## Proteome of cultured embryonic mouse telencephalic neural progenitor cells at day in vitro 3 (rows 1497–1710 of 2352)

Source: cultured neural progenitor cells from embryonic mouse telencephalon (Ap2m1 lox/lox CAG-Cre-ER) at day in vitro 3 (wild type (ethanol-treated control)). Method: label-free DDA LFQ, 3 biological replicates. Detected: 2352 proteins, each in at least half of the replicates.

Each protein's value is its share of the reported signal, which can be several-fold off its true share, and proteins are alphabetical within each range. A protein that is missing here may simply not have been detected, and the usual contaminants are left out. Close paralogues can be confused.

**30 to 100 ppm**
AP2-associated protein kinase 1 (Aak1); Peroxisomal acyl-coenzyme A oxidase 1 (Acox1); Aminoacylase-1 (Acy1); Acylphosphatase-1 (Acyp1); Beta-adducin (Add2); AH receptor-interacting protein (Aip); 1,5-anhydro-D-fructose reductase (Akr1e2); 4-trimethylaminobutyraldehyde dehydrogenase (Aldh9a1); Anaphase-promoting complex subunit 4 (Anapc4); Ankyrin repeat domain-containing protein 17 (Ankrd17); Apoptotic protease-activating factor 1 (Apaf1); Amyloid-beta precursor protein (App); DCC-interacting protein 13-alpha (Appl1); ADP-ribosylation factor GTPase-activating protein 1 (Arfgap1); Rho GTPase-activating protein 35 (Arhgap35); Armadillo repeat-containing protein 6 (Armc6); Set1/Ash2 histone methyltransferase complex subunit ASH2 (Ash2l); Argininosuccinate lyase (Asl); Tether containing UBX domain for GLUT4 (Aspscr1); Argininosuccinate synthase (Ass1); Sarcoplasmic/endoplasmic reticulum calcium ATPase 2 (Atp2a2); V-type proton ATPase subunit D (Atp6v1d).
BAG family molecular chaperone regulator 1 (Bag1); BAG family molecular chaperone regulator 5 (Bag5); BolA-like protein 1 (Bola1); Ribosome biogenesis protein BRX1 homolog (Brix1); Calcium-dependent secretion activator 1 (Cadps); Coiled-coil domain-containing protein 124 (Ccdc124); Coiled-coil domain-containing protein 6 (Ccdc6); T-complex protein 1 subunit zeta-2 (Cct6b); Serine/threonine-protein kinase MRCK beta (Cdc42bpb); Cyclin-dependent kinase 2 (Cdk2); Cyclin-dependent kinase 5 (Cdk5); Cyclin-dependent kinase inhibitor 1B (Cdkn1b); CCR4-NOT transcription complex subunit 9 (Cnot9); Collagen alpha-1(XVIII) chain (Col18a1); COP9 signalosome complex subunit 7b (Cops7b); Coronin-1A (Coro1a); Cytochrome c oxidase subunit 6B1 (Cox6b1); Cleavage and polyadenylation specificity factor subunit 1 (Cpsf1); Cleavage and polyadenylation specificity factor subunit 3 (Cpsf3); Quinone oxidoreductase-like protein 1 (Cryzl1); Tyrosine-protein kinase CSK (Csk); Casein kinase II subunit alpha' (Csnk2a2).
Cysteine and glycine-rich protein 2 (Csrp2); Catenin alpha-1 (Ctnna1); RNA polymerase-associated protein CTR9 homolog (Ctr9); Lysosomal protective protein (Ctsa); DDB1- and CUL4-associated factor 7 (Dcaf7); Dynactin subunit 3 (Dctn3); Protein DDI1 homolog 2 (Ddi2); ATP-dependent RNA helicase DDX18 (Ddx18); ATP-dependent RNA helicase DDX3Y (Ddx3y); Dihydrolipoyl dehydrogenase, mitochondrial (Dld); Disks large-associated protein 4 (Dlgap4); DNA (cytosine-5)-methyltransferase 3A (Dnmt3a); Dedicator of cytokinesis protein 1 (Dock1); Protein Dr1 (Dr1); Histone-lysine N-methyltransferase EHMT1 (Ehmt1); Histone-lysine N-methyltransferase EHMT2 (Ehmt2); Translation initiation factor eIF2B subunit beta (Eif2b2); Elongator complex protein 2 (Elp2); Gamma-enolase (Eno2); Band 4.1-like protein 2 (Epb41l2); Epidermal growth factor receptor substrate 15-like 1 (Eps15l1); ERI1 exoribonuclease 3 (Eri3).
Exocyst complex component 4 (Exoc4); Protein FAM114A2 (Fam114a2); Flap endonuclease 1 (Fen1); Formin-binding protein 1-like (Fnbp1l); Protein farnesyltransferase/geranylgeranyltransferase type-1 subunit alpha (Fnta); GTPase-activating protein and VPS9 domain-containing protein 1 (Gapvd1); ARF GTPase-activating protein GIT1 (Git1); Guanine nucleotide-binding protein G(I)/G(S)/G(T) subunit beta-2 (Gnb2); N-acetylglucosamine-6-sulfatase (Gns); Golgin subfamily A member 2 (Golga2); Neuronal membrane glycoprotein M6-a (Gpm6a); Glutathione peroxidase 1 (Gpx1); Protein C10 (Grcc10); Glycogen synthase kinase-3 alpha (Gsk3a); GTP-binding protein 1 (Gtpbp1); Guanylate kinase (Guk1); Histone H1.3 (H1-3); Trifunctional enzyme subunit alpha, mitochondrial (Hadha); Beta-hexosaminidase subunit alpha (Hexa); Hexokinase-1 (Hk1); High mobility group protein HMG-I/HMG-Y (Hmga1); Hippocalcin-like protein 1 (Hpcal1).
3-hydroxyacyl-CoA dehydrogenase type-2 (Hsd17b10); Heat shock 70 kDa protein 12A (Hspa12a); Heat shock 70 kDa protein 14 (Hspa14); 17S U2 SnRNP complex component HTATSF1 (Htatsf1); Isocitrate dehydrogenase [NAD] subunit alpha, mitochondrial (Idh3a); Insulin-like growth factor 2 (Igf2); Indolethylamine N-methyltransferase (Inmt); Integrator complex subunit 3 (Ints3); Interferon regulatory factor 2-binding protein 1 (Irf2bp1); Kinesin-like protein KIF1A (Kif1a); Importin subunit alpha-7 (Kpna6); Lethal(2) giant larvae protein homolog 1 (Llgl1); Protein LSM14 homolog B (Lsm14b); U6 snRNA-associated Sm-like protein LSm6 (Lsm6); U6 snRNA-associated Sm-like protein LSm7 (Lsm7); Lanosterol synthase (Lss); Putative RNA-binding protein Luc7-like 1 (Luc7l); Acyl-protein thioesterase 1 (Lypla1); Leucine zipper transcription factor-like protein 1 (Lztfl1); Mitotic spindle assembly checkpoint protein MAD2A (Mad2l1); Melanoma-associated antigen D1 (Maged1); Dual specificity mitogen-activated protein kinase kinase 2 (Map2k2).
Microtubule-associated protein 6 (Map6); Malignant T-cell-amplified sequence 1 (Mcts1); LRP chaperone MESD (Mesd); MMS19 nucleotide excision repair protein homolog (Mms19); MOB kinase activator 1A (Mob1a/Mob1b); Myosin regulatory light polypeptide 9 (Myl9); NGFI-A-binding protein 2 (Nab2); ATP-dependent (S)-NAD(P)H-hydrate dehydratase (Naxd); NHL repeat-containing protein 2 (Nhlrc2); NIF3-like protein 1 (Nif3l1); Nucleoplasmin-3 (Npm3); Nuclear pore complex protein Nup107 (Nup107); Nucleoporin NUP188 (Nup188); Nucleoporin Nup37 (Nup37); Nuclear pore complex protein Nup50 (Nup50); Nuclear pore complex protein Nup85 (Nup85); Osteoclast-stimulating factor 1 (Ostf1); Oxidation resistance protein 1 (Oxr1); Palladin (Palld); Lymphokine-activated killer T-cell-originated protein kinase (Pbk); Protein polybromo-1 (Pbrm1); PCI domain-containing protein 2 (Pcid2).
Pericentriolar material 1 protein (Pcm1); Choline-phosphate cytidylyltransferase A (Pcyt1a); Programmed cell death protein 10 (Pdcd10); Programmed cell death protein 4 (Pdcd4); Pyruvate dehydrogenase E1 component subunit beta, mitochondrial (Pdhb); PDZ and LIM domain protein 1 (Pdlim1); Prefoldin subunit 1 (Pfdn1); Profilin-2 (Pfn2); Membrane-associated progesterone receptor component 1 (Pgrmc1); Prohibitin 1 (Phb1); Phosphomevalonate kinase (Pmvk); DNA polymerase delta catalytic subunit (Pold1); DNA polymerase delta subunit 2 (Pold2); Polymerase delta-interacting protein 3 (Poldip3); Peptidyl-prolyl cis-trans isomerase H (Ppih); Protein phosphatase 1A (Ppm1a); Protein phosphatase 1E (Ppm1e); Protein phosphatase 1 regulatory subunit 1A (Ppp1r1a); Neurabin-2 (Ppp1r9b); Serine/threonine-protein phosphatase 2A 56 kDa regulatory subunit gamma isoform (Ppp2r5c); Serine/threonine-protein phosphatase 2A 56 kDa regulatory subunit epsilon isoform (Ppp2r5e); Thioredoxin-dependent peroxide reductase, mitochondrial (Prdx3).
cAMP-dependent protein kinase catalytic subunit beta (Prkacb); U4/U6 small nuclear ribonucleoprotein Prp3 (Prpf3); Phosphoribosyl pyrophosphate synthase-associated protein 1 (Prpsap1); Proteasome inhibitor PI31 subunit (Psmf1); Polypyrimidine tract-binding protein 3 (Ptbp3); Tyrosine-protein phosphatase non-receptor type 23 (Ptpn23); Rab GTPase-activating protein 1 (Rabgap1); Double-strand-break repair protein rad21 homolog (Rad21); Ras-related protein Rap-1b (Rap1b/Rap1a); RNA-binding protein 10 (Rbm10); Pre-mRNA-splicing factor RBM22 (Rbm22); RNA-binding protein 26 (Rbm26); Replication factor C subunit 2 (Rfc2); E3 ubiquitin-protein ligase RNF114 (Rnf114); Rho-associated protein kinase 2 (Rock2); Ras-related GTP-binding protein C (Rragc/Rragd); Ribosomal L1 domain-containing protein 1 (Rsl1d1); Deoxynucleoside triphosphate triphosphohydrolase SAMHD1 (Samhd1); Histone deacetylase complex subunit SAP18 (Sap18); Syntenin-1 (Sdcbp); Vesicle-trafficking protein SEC22b (Sec22b); Serpin B6 (Serpinb6).
Secreted frizzled-related protein 1 (Sfrp1); Shootin-1 (Shtn1); SWI/SNF-related matrix-associated actin-dependent regulator of chromatin subfamily B member 1 (Smarcb1); SWI/SNF-related matrix-associated actin-dependent regulator of chromatin subfamily D member 1 (Smarcd1); Spindlin-1 (Spin1); SLIT-ROBO Rho GTPase-activating protein 3 (Srgap3); Signal recognition particle 14 kDa protein (Srp14); Serine/arginine repetitive matrix protein 1 (Srrm1); Single-stranded DNA-binding protein 3 (Ssbp3/Ssbp2); Transcriptional enhancer factor TEF-1 (Tead1); THO complex subunit 5 homolog (Thoc5); Thymocyte nuclear protein 1 (Thyn1); Cytotoxic granule associated RNA binding protein TIA1 (Tia1); Mitochondrial import inner membrane translocase subunit Tim8 A (Timm8a1); Triokinase/FMN cyclase (Tkfc); Tropomodulin-2 (Tmod2); Traf2 and NCK-interacting protein kinase (Tnik); Mitochondrial import receptor subunit TOM34 (Tomm34); Tripeptidyl-peptidase 1 (Tpp1); Trafficking protein particle complex subunit 3 (Trappc3); E3 ubiquitin-protein ligase TRIM33 (Trim33); Triple functional domain protein (Trio).
Ubiquitin-associated protein 2 (Ubap2); Ubiquitin-conjugating enzyme E2 Z (Ube2z); Ubiquitin recognition factor in ER-associated degradation protein 1 (Ufd1); UDP-glucose 6-dehydrogenase (Ugdh); Uroporphyrinogen decarboxylase (Urod); Ubiquitin carboxyl-terminal hydrolase 15 (Usp15); Non-selective voltage-gated ion channel VDAC1 (Vdac1); VPS35 endosomal protein-sorting factor-like (Vps35l); Actin-binding protein WASF1 (Wasf1); WD repeat-containing protein 26 (Wdr26); tRNA (34-2'-O)-methyltransferase regulator WDR6 (Wdr6); WD repeat-containing protein 7 (Wdr7); Pre-mRNA-splicing factor SYF1 (Xab2); DNA repair protein XRCC1 (Xrcc1); YLP motif-containing protein 1 (Ylpm1); Zinc finger CCCH domain-containing protein 4 (Zc3h4).